KNS1 Dual specificity protein kinase KNS1 in Saccharomyces cerevisiae [P32350]

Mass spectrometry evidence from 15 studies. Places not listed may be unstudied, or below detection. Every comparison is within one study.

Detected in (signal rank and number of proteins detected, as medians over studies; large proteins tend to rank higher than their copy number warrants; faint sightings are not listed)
- cultured cells	rank 1900 of 3900 (10 studies, middle half 1500 to 2400)

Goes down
- glucose-limited chemostat cultures of Saccharomyces cerevisiae CEN.PK113-7D | two-compartment scale-down system with glucose gradients vs single well-mixed chemostat | 2.2× (n=18)
- Saccharomyces cerevisiae cells grown in synthetic complete glucose medium | ups1Δ vs wild type | 2.6× (n=4)
- Saccharomyces cerevisiae cells | 30 min recovery vs YPE growth, wild type | 29× (n=3)
- Saccharomyces cerevisiae W303-derived yeast cells | pho81 deletion vs wild type, both under phosphate starvation | 2.1× (n=3)
- Saccharomyces cerevisiae W303-derived yeast cells | atg13 pho81 double deletion vs wild type, both under phosphate starvation | 1.9× (n=3)
- Saccharomyces cerevisiae W303-derived yeast cells | atg13 pho81 double deletion vs wild type, both under nitrogen starvation | 1.6× (n=3)

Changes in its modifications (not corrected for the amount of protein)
- S185 phosphorylation (P32350): Saccharomyces cerevisiae wild-type cells grown in synthetic dextrose complete medium | nitrogen starvation vs exponential growth, wild type | 1.5× lower (n=6)
- S185 phosphorylation (P32350): Saccharomyces cerevisiae BY4741 cells | starvation vs exponential growth | 50× higher (n=2)
- S245 phosphorylation (P32350): Saccharomyces cerevisiae BY4741 cells | starvation vs exponential growth | 3.2× higher (n=2)
- S247 phosphorylation (P32350): Saccharomyces cerevisiae wild-type cells grown in synthetic dextrose complete medium | nitrogen starvation vs exponential growth, wild type | 2× higher (n=6)
- S247 phosphorylation (P32350): Saccharomyces cerevisiae BY4741 cells | starvation vs exponential growth | 3.3× higher (n=2)
- S277 phosphorylation (P32350): Saccharomyces cerevisiae cells grown in synthetic dextrose complete medium | rapamycin for 1 h vs untreated, in npr1 deletion cells | 2.3× higher (n=3)
- S280 phosphorylation (P32350): Saccharomyces cerevisiae cells grown in synthetic dextrose complete medium | rapamycin for 1 h vs untreated, in npr1 deletion cells | 3× higher (n=3)
- S280 phosphorylation (P32350): Saccharomyces cerevisiae wild-type cells grown in synthetic dextrose complete medium | nitrogen starvation vs exponential growth, wild type | 2× higher (n=6)
- S57 phosphorylation (P32350): Saccharomyces cerevisiae wild-type cells grown in synthetic dextrose complete medium | nitrogen starvation vs exponential growth, wild type | 1.7× lower (n=6)
- S57 phosphorylation (P32350): Saccharomyces cerevisiae BY4741 cells | starvation vs exponential growth | 31× higher (n=2)
- S583 phosphorylation (P32350): Saccharomyces cerevisiae cells grown in synthetic dextrose complete medium | rapamycin for 1 h vs untreated, in npr1 deletion cells | 2.7× higher (n=3)
- S583 phosphorylation (P32350): Saccharomyces cerevisiae cells grown in SD medium | 8 days of starvation vs exponential growth, both untreated | quantified only in day 8 untreated (n=3)
- S66 phosphorylation (P32350): Saccharomyces cerevisiae cells grown in synthetic dextrose complete medium | rapamycin for 1 h vs untreated, in npr1 deletion cells | 4.1× higher (n=3)
- T562 phosphorylation (P32350): Saccharomyces cerevisiae cells grown in synthetic dextrose complete medium | rapamycin for 1 h vs untreated, in npr1 deletion cells | 3.4× higher (n=3)